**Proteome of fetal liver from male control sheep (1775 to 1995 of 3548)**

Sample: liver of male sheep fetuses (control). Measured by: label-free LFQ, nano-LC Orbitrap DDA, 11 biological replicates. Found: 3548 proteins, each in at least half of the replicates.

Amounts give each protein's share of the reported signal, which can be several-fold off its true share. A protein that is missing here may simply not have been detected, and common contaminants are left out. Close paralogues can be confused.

| symbol | protein | organism | amount (ppm) | detected in |
| --- | --- | --- | --- | --- |
| CYFIP1 | Cytoplasmic FMR1 interacting protein 1 | Sus scrofa | 27 | 11/11 |
| SAR1B | Small COPII coat GTPase SAR1B | Bos taurus | 27 | 11/11 |
| SNTB1 | Syntrophin beta 1 | Bos taurus | 27 | 11/11 |
| SDF4 | Stromal cell derived factor 4 | Equus caballus | 27 | 8/11 |
| RAPH1 | Ras association (RalGDS/AF-6) and pleckstrin homology domains 1 | Bos taurus | 27 | 9/11 |
| APOB | Apolipoprotein B | Bos taurus | 27 | 11/11 |
| HPGD | Hydroxyprostaglandin dehydrogenase 15-(NAD) | Ovis aries | 27 | 10/11 |
| PLRG1 | Pleiotropic regulator 1 | Bos taurus | 27 | 11/11 |
| BAG3 | BCL2 associated athanogene 3 | Ovis aries | 27 | 11/11 |
| FAM98A | Family with sequence similarity 98 member A | Equus caballus | 27 | 11/11 |
| SF3A1 | Splicing factor 3A subunit 1 | Bos taurus | 27 | 11/11 |
| ATAD3 | ATPase family AAA domain-containing protein 3 | Bos taurus | 27 | 11/11 |
| Dlk | Delta like non-canonical Notch ligand 1 | Bos taurus | 27 | 11/11 |
| OXSR1 | Oxidative stress responsive 1 | Equus caballus | 27 | 11/11 |
| CSTB | Cystatin-B | Ovis aries | 27 | 8/11 |
| CDA | Cytidine deaminase | Sus scrofa | 26 | 11/11 |
| SMC4 | Structural maintenance of chromosomes protein | Bos taurus | 26 | 11/11 |
| CLMN | Calmin | Ovis aries | 26 | 11/11 |
| SNX9 | Sorting nexin 9 | Ovis aries | 26 | 11/11 |
| NUP98 | Nucleoporin 98 | Ovis aries | 26 | 11/11 |
| NAA15 | N(alpha)-acetyltransferase 15, NatA auxiliary subunit | Bos taurus | 26 | 11/11 |
| NEDD8 | Ubiquitin-like protein NEDD8 | Bos taurus | 26 | 9/11 |
| TSPO | Translocator protein | Ovis aries | 26 | 11/11 |
| BID | BH3 interacting domain death agonist | Ovis aries | 26 | 10/11 |
| ARFGAP2 | ADP ribosylation factor GTPase activating protein 2 | Ovis aries | 26 | 10/11 |
| ABCA10 | ATP binding cassette subfamily A member 10 | Ovis aries | 26 | 9/11 |
| RPL26 | Large ribosomal subunit protein uL24 | Bos taurus | 26 | 10/11 |
| ZYX | Zyxin | Ovis aries | 26 | 11/11 |
| DHTKD1 | Dehydrogenase E1 and transketolase domain containing 1 | Ovis aries | 26 | 11/11 |
| SMARCC1 | SWI/SNF related, matrix associated, actin dependent regulator of chromatin subfamily c member 1 | Bos taurus | 26 | 11/11 |
| RPLP2 | 60S acidic ribosomal protein P2 | Sus scrofa | 26 | 10/11 |
| UTRN | Utrophin | Equus caballus | 26 | 11/11 |
| DNAJA3 | DnaJ heat shock protein family (Hsp40) member A3 | Sus scrofa | 26 | 10/11 |
| NSDHL | NAD(P) dependent steroid dehydrogenase-like | Ovis aries | 26 | 11/11 |
| RPAP1 | RNA polymerase II associated protein 1 | Ovis aries | 26 | 9/11 |
| CRKL | CRK like proto-oncogene, adaptor protein | Sus scrofa | 26 | 10/11 |
| SLC25A10 | Mitochondrial dicarboxylate carrier | Bos taurus | 26 | 11/11 |
| SPTAN1 | Spectrin alpha, non-erythrocytic 1 | Equus caballus | 26 | 11/11 |
| NAGLU | N-acetyl-alpha-glucosaminidase | Ovis aries | 26 | 11/11 |
| HAL | Histidine ammonia-lyase | Bos taurus | 26 | 10/11 |
| TAP2 | Uncharacterized protein | Ovis aries | 26 | 10/11 |
| SNRPG | Small nuclear ribonucleoprotein G | Bos taurus | 26 | 11/11 |
| TOP1 | Uncharacterized protein | Ovis aries | 26 | 10/11 |
| MYH14 | Myosin heavy chain 14 | Bos taurus | 26 | 10/11 |
| SLC3A2 | Solute carrier family 3 member 2 | Ovis aries | 26 | 11/11 |
| PDCL3 | Phosducin like 3 | Ovis aries | 26 | 11/11 |
| AP3D1 | AP-3 complex subunit delta-1 | Bos taurus | 26 | 11/11 |
| CERS2 | Ceramide synthase 2 | Bos taurus | 26 | 10/11 |
| VPS29 | Vacuolar protein sorting-associated protein 29 | Ovis aries | 26 | 10/11 |
| ISYNA1 | Inositol-3-phosphate synthase 1 | Ovis aries | 26 | 11/11 |
| NUP160 | Nucleoporin 160 | Ovis aries | 26 | 11/11 |
| HPX | Hemopexin | Sus scrofa | 26 | 10/11 |
| CAPRIN1 | Caprin-1 | Bos taurus | 26 | 11/11 |
| SHTN1 | Shootin 1 | Ovis aries | 26 | 11/11 |
| CTNNA2 | CTNNA2 protein | Bos taurus | 26 | 11/11 |
| IMPDH2 | Inosine-5'-monophosphate dehydrogenase 2 | Bos taurus | 25 | 11/11 |
| YY1 | YY1 transcription factor | Sus scrofa | 25 | 10/11 |
| PLCD1 | 1-phosphatidylinositol 4,5-bisphosphate phosphodiesterase delta-1 | Bos taurus | 25 | 11/11 |
| TN-X | Tenascin-X | Bos taurus | 25 | 9/11 |
| POLDIP2 | DNA polymerase delta interacting protein 2 | Bos taurus | 25 | 11/11 |
| MYBBP1A | MYB binding protein 1a | Bos taurus | 25 | 9/11 |
| VBP1 | Prefoldin subunit 3 | Bos taurus | 25 | 11/11 |
| RBM39 | RNA binding motif protein 39 | Ovis aries | 25 | 11/11 |
| ADI1 | 1,2-dihydroxy-3-keto-5-methylthiopentene dioxygenase | Ovis aries | 25 | 11/11 |
| DCPS | Decapping enzyme, scavenger | Ovis aries | 25 | 11/11 |
| SAPS3 | Protein phosphatase 6 regulatory subunit 3 | Bos taurus | 25 | 11/11 |
| M6PR | Cation-dependent mannose-6-phosphate receptor | Bos taurus | 25 | 11/11 |
| LRRC47 | Leucine rich repeat containing 47 | Ovis aries | 25 | 11/11 |
| NUCB2 | Nucleobindin 2 | Ovis aries | 25 | 11/11 |
| PPM1G | Protein phosphatase 1G | Bos taurus | 25 | 11/11 |
| RAB18 | Ras-related protein Rab-18 | Bos taurus | 25 | 10/11 |
| SEC11A | Signal peptidase complex catalytic subunit SEC11A | Bos taurus | 25 | 11/11 |
| LOC283398 | Succinate-CoA ligase subunit beta | Bos taurus | 25 | 11/11 |
| MYO5A | Myosin VA | Ovis aries | 25 | 11/11 |
| IDH3A | Isocitrate dehydrogenase [NAD] subunit alpha, mitochondrial | Bos taurus | 25 | 10/11 |
| FKBP8 | Peptidylprolyl isomerase | Bos taurus | 25 | 11/11 |
| HNRNPUL1 | HNRNPUL1 protein | Bos taurus | 25 | 11/11 |
| GAPVD1 | GTPase-activating protein and VPS9 domain-containing protein 1 | Bos taurus | 25 | 11/11 |
| HDHD2 | Haloacid dehalogenase-like hydrolase domain-containing protein 2 | Bos taurus | 25 | 11/11 |
| PFDN1 | Prefoldin subunit 1 | Bos taurus | 25 | 10/11 |
| UCHL3 | Ubiquitin carboxyl-terminal hydrolase isozyme L3 | Bos taurus | 24 | 11/11 |
| NUP153 | Nucleoporin 153 | Ovis aries | 24 | 9/11 |
| CDH2 | Cadherin 2 | Ovis aries | 24 | 11/11 |
| B3VSB6 | Proteasome subunit beta type | Ovis aries | 24 | 11/11 |
| LYN | Tyrosine-protein kinase | Sus scrofa | 24 | 7/11 |
| SLCO1B3 | Solute carrier organic anion transporter family member | Ovis aries | 24 | 11/11 |
| PDLIM1 | PDZ and LIM domain protein 1 | Bos taurus | 24 | 10/11 |
| DNAJC8 | DnaJ heat shock protein family (Hsp40) member C8 | Equus caballus | 24 | 10/11 |
| PRKAG1 | 5'-AMP-activated protein kinase subunit gamma-1 | Bos taurus | 24 | 11/11 |
| COQ9 | Coenzyme Q9 | Ovis aries | 24 | 11/11 |
| STAT2 | Signal transducer and activator of transcription | Ovis aries | 24 | 11/11 |
| A0A2C9C261 | Genome polyprotein | Bovine viral diarrhea virus | 24 | 10/11 |
| NDUFB4 | NADH:ubiquinone oxidoreductase subunit B4 | Ovis aries | 24 | 10/11 |
| SMC1A | Structural maintenance of chromosomes protein 1A | Bos taurus | 24 | 11/11 |
| USP7 | MATH (Meprin-associated Traf homology) domain containing family member (Math-33)-like | Bos taurus | 24 | 11/11 |
| PRMT5 | Protein arginine N-methyltransferase 5 | Bos taurus | 24 | 10/11 |
| PPT1 | Palmitoyl-protein thioesterase 1 | Ovis aries | 24 | 10/11 |
| LGALS3BP | Galectin 3 binding protein | Ovis aries | 24 | 11/11 |
| SMARCC2 | SWI/SNF related, matrix associated, actin dependent regulator of chromatin subfamily c member 2 | Ovis aries | 24 | 11/11 |
| HSD17B4 | Hydroxysteroid (17-beta) dehydrogenase 4 | Bos taurus | 24 | 10/11 |
| LOC101114586 | Uncharacterized protein | Ovis aries | 24 | 11/11 |
| LOC101113636 | Uncharacterized protein | Ovis aries | 24 | 10/11 |
| SNRNP70 | U1 small nuclear ribonucleoprotein 70 kDa | Bos taurus | 24 | 11/11 |
| RIDA | 2-iminobutanoate/2-iminopropanoate deaminase | Capra hircus | 24 | 10/11 |
| SARNP | SAP domain containing ribonucleoprotein | Sus scrofa | 24 | 10/11 |
| STT3B | STT3B protein | Bos taurus | 24 | 11/11 |
| SKIC8 | Superkiller complex protein 8 | Bos taurus | 23 | 11/11 |
| UQCR10 | Ubiquinol-cytochrome c reductase complex | Sus scrofa | 23 | 8/11 |
| APOH | Apolipoprotein H | Ovis aries | 23 | 8/11 |
| SKP1 | S-phase kinase-associated protein 1 | Bos taurus | 23 | 11/11 |
| ACOX1 | Acyl-coenzyme A oxidase | Ovis aries | 23 | 11/11 |
| DPP4 | Dipeptidyl peptidase 4 | Ovis aries | 23 | 10/11 |
| SGTA | Small glutamine-rich tetratricopeptide repeat-containing protein alpha | Bos taurus | 23 | 11/11 |
| PDAP1 | PDGFA associated protein 1 | Bos taurus | 23 | 10/11 |
| DNMT1 | DNA (cytosine-5)-methyltransferase | Ovis aries | 23 | 11/11 |
| APOL | MICOS complex subunit MIC27 | Bos taurus | 23 | 11/11 |
| E1BA06 | Hypoxanthine phosphoribosyltransferase | Bos taurus | 23 | 10/11 |
| LOC101113728 | Clusterin | Ovis aries | 23 | 10/11 |
| SRP9 | Signal recognition particle 9 kDa protein | Sus scrofa | 23 | 11/11 |
| DNAJA3 | DnaJ heat shock protein family (Hsp40) member A3 | Bos taurus | 23 | 11/11 |
| SMAP | Small acidic protein | Bos taurus | 23 | 11/11 |
| TENM3 | Teneurin transmembrane protein 3 | Ovis aries | 23 | 7/11 |
| RRM2 | Ribonucleotide reductase regulatory subunit M2 | Ovis aries | 23 | 11/11 |
| ADK | Uncharacterized protein | Bos taurus | 23 | 8/11 |
| AGO2 | Protein argonaute-2 | Bos taurus | 23 | 11/11 |
| TBC1D17 | TBC1 domain family member 17 | Ovis aries | 23 | 10/11 |
| RAB10 | RAB10, member RAS oncogene family | Bos taurus | 23 | 11/11 |
| EIF1AX | X-linked eukaryotic translation initiation factor 1A | Bos taurus | 23 | 11/11 |
| CUTA | CutA divalent cation tolerance homolog | Bos taurus | 23 | 11/11 |
| PPP1R7 | Protein phosphatase 1 regulatory subunit 7 | Ovis aries | 23 | 11/11 |
| RIPK1 | Receptor interacting serine/threonine kinase 1 | Bos taurus | 23 | 10/11 |
| LOC101114310 | 5-formyltetrahydrofolate cyclo-ligase | Bos taurus | 23 | 11/11 |
| NIT1 | Nitrilase 1 | Ovis aries | 23 | 11/11 |
| CENPV | Centromere protein V | Ovis aries | 23 | 10/11 |
| SEC24A | Protein transport protein Sec24A | Bos taurus | 23 | 11/11 |
| TBRG4 | FAST kinase domain-containing protein 4 | Bos taurus | 23 | 10/11 |
| UFL1 | UFM1 specific ligase 1 | Equus caballus | 23 | 11/11 |
| XPO5 | Exportin 5 | Ovis aries | 23 | 11/11 |
| HSD17B12 | Hydroxysteroid 17-beta dehydrogenase 12 | Ovis aries | 23 | 10/11 |
| COL6A6 | Collagen type VI alpha 6 chain | Ovis aries | 22 | 11/11 |
| TWF1 | Twinfilin-1 | Bos taurus | 22 | 10/11 |
| NUP133 | Uncharacterized protein | Ovis aries | 22 | 11/11 |
| LECT2 | Leukocyte cell-derived chemotaxin-2 | Bos taurus | 22 | 10/11 |
| EIF4B | Eukaryotic translation initiation factor 4B | Bos taurus | 22 | 11/11 |
| AGFG1 | Arf-GAP domain and FG repeat-containing protein 1 | Bos taurus | 22 | 11/11 |
| A5JV04 | Stabilin-1 interacting chitinase-like protein | Ovis aries | 22 | 11/11 |
| PRKAR1A | cAMP-dependent protein kinase type I-alpha regulatory subunit | Bos taurus | 22 | 11/11 |
| TNPO2 | Transportin 2 | Equus caballus | 22 | 11/11 |
| PDLIM2 | PDZ and LIM domain protein 2 | Bos taurus | 22 | 11/11 |
| NDUFV3 | NADH:ubiquinone oxidoreductase subunit V3 | Bos taurus | 22 | 11/11 |
| AP1S1 | AP-1 complex subunit sigma-1A | Bos taurus | 22 | 11/11 |
| SIGMAR1 | Sigma non-opioid intracellular receptor 1 | Bos taurus | 22 | 11/11 |
| PPP2R2A | Serine/threonine-protein phosphatase 2A 55 kDa regulatory subunit B alpha isoform | Sus scrofa | 22 | 11/11 |
| MIOX | Myo-inositol oxygenase | Ovis aries | 22 | 11/11 |
| PSIP1 | PC4 and SFRS1-interacting protein | Bos taurus | 22 | 11/11 |
| DRG2 | Developmentally-regulated GTP-binding protein 2 | Bos taurus | 22 | 11/11 |
| VARS2 | Valine--tRNA ligase, mitochondrial | Sus scrofa | 22 | 9/11 |
| CGN | Cingulin | Ovis aries | 22 | 11/11 |
| SERPIND1 | Serpin family D member 1 | Ovis aries | 22 | 10/11 |
| FXR1 | FMR1 autosomal homolog 1 | Sus scrofa | 22 | 11/11 |
| PRP14 | Growth hormone E3 | Bos taurus | 22 | 6/11 |
| DDX18 | RNA helicase | Bos taurus | 22 | 11/11 |
| SPCS1 | Signal peptidase complex subunit 1 | Bos taurus | 22 | 7/11 |
| PDCD5 | Programmed cell death protein 5 | Bos taurus | 22 | 7/11 |
| SYPL1 | Uncharacterized protein | Bos taurus | 22 | 10/11 |
| CROT | Carnitine O-octanoyltransferase | Ovis aries | 22 | 10/11 |
| NLN | Neurolysin | Ovis aries | 22 | 11/11 |
| EFL1 | Elongation factor like GTPase 1 | Ovis aries | 22 | 8/11 |
| E9K9T6 | Fatty acid synthase | Ovis aries | 22 | 11/11 |
| NDUFS4 | NADH:ubiquinone oxidoreductase subunit S4 | Ovis aries | 22 | 11/11 |
| LPGAT1 | Lysophosphatidylglycerol acyltransferase 1 | Bos taurus | 22 | 10/11 |
| C6H1orf50 | Chromosome 6 C1orf50 homolog | Sus scrofa | 22 | 10/11 |
| FLII | FLII, actin remodeling protein | Bos taurus | 22 | 11/11 |
| OSBP | Oxysterol-binding protein | Equus caballus | 22 | 10/11 |
| DNAJC11 | DnaJ homolog subfamily C member 11 | Bos taurus | 21 | 11/11 |
| MAPK14 | Mitogen-activated protein kinase | Equus caballus | 21 | 11/11 |
| PPP6C | Serine/threonine-protein phosphatase | Bos taurus | 21 | 11/11 |
| PRPS1 | Ribose-phosphate pyrophosphokinase 1 | Bos taurus | 21 | 11/11 |
| EIF2A | Eukaryotic translation initiation factor 2A | Bos taurus | 21 | 11/11 |
| ILF3 | Interleukin enhancer binding factor 3 | Sus scrofa | 21 | 11/11 |
| CKAP4 | Cytoskeleton associated protein 4 | Equus caballus | 21 | 11/11 |
| NIPSNAP3A | Nipsnap homolog 3A | Ovis aries | 21 | 11/11 |
| ROCK2 | Rho-associated protein kinase 2 | Sus scrofa | 21 | 11/11 |
| SMU1 | WD40 repeat-containing protein SMU1 | Bos taurus | 21 | 11/11 |
| GPATCH8 | G-patch domain containing 8 | Ovis aries | 21 | 10/11 |
| PRPSAP1 | Phosphoribosyl pyrophosphate synthetase associated protein 1 | Sus scrofa | 21 | 11/11 |
| W5PLN1 | Uncharacterized protein | Ovis aries | 21 | 6/11 |
| SPRYD4 | SPRY domain containing 4 | Bos taurus | 21 | 11/11 |
| EEA1 | Early endosome antigen 1 | Ovis aries | 21 | 11/11 |
| LUM | Lumican | Ovis aries | 21 | 11/11 |
| ATXN2L | Uncharacterized protein | Bos taurus | 21 | 11/11 |
| PLEK | Pleckstrin | Ovis aries | 21 | 11/11 |
| CHCHD2 | Coiled-coil-helix-coiled-coil-helix domain containing 2 | Bos taurus | 21 | 10/11 |
| MYLK | Myosin light chain kinase, smooth muscle | Sus scrofa | 21 | 11/11 |
| ELANE | Elastase, neutrophil expressed | Ovis aries | 21 | 10/11 |
| ASPSCR1 | ASPSCR1, UBX domain containing tether for SLC2A4 | Ovis aries | 21 | 11/11 |
| PSMD9 | 26S proteasome non-ATPase regulatory subunit 9 | Bos taurus | 21 | 11/11 |
| AGPAT3 | 1-acylglycerol-3-phosphate O-acyltransferase 3 | Sus scrofa | 21 | 8/11 |
| SLC16A1 | Solute carrier family 16 member 1 | Ovis aries | 21 | 11/11 |
| ELP2 | Elongator acetyltransferase complex subunit 2 | Bos taurus | 21 | 11/11 |
| LOC101119509 | Uncharacterized protein | Ovis aries | 21 | 11/11 |
| CUL2 | Cullin 2 | Sus scrofa | 21 | 11/11 |
| PLS1 | Plastin 1 | Equus caballus | 21 | 11/11 |
| W5P3E7 | Uncharacterized protein | Ovis aries | 21 | 11/11 |
| EMC1 | ER membrane protein complex subunit 1 | Ovis aries | 21 | 10/11 |
| TUBB6 | Tubulin beta-6 chain | Bos taurus | 21 | 11/11 |
| MPC1 | Mitochondrial pyruvate carrier 1 | Bos taurus | 21 | 11/11 |
| SDF2L1 | Stromal cell-derived factor 2-like protein 1 | Bos taurus | 21 | 9/11 |
| TM9SF2 | Transmembrane 9 superfamily member | Bos taurus | 21 | 11/11 |
| AFM | Afamin | Ovis aries | 21 | 11/11 |
| VTA1 | Vacuolar protein sorting-associated protein VTA1 homolog | Bos taurus | 20 | 11/11 |
| USP15 | Ubiquitin carboxyl-terminal hydrolase 15 | Bos taurus | 20 | 11/11 |
| CAPN5 | Calpain 5 | Sus scrofa | 20 | 11/11 |
| LAMTOR3 | Ragulator complex protein LAMTOR3 | Bos taurus | 20 | 10/11 |
| GATB | Glutamyl-tRNA(Gln) amidotransferase subunit B, mitochondrial | Ovis aries | 20 | 7/11 |
| HSD17B14 | Hydroxysteroid 17-beta dehydrogenase 14 | Ovis aries | 20 | 11/11 |
| PAFAH1B2P68402 | Platelet-activating factor acetylhydrolase IB subunit alpha2 | Bos taurus | 20 | 10/11 |
| THBS1 | Thrombospondin 1 | Capra hircus | 20 | 9/11 |
| KARS | Lysine--tRNA ligase | Ovis aries | 20 | 8/11 |
| CIRBP | Uncharacterized protein | Sus scrofa | 20 | 11/11 |
| TNS3 | Tensin 3 | Ovis aries | 20 | 11/11 |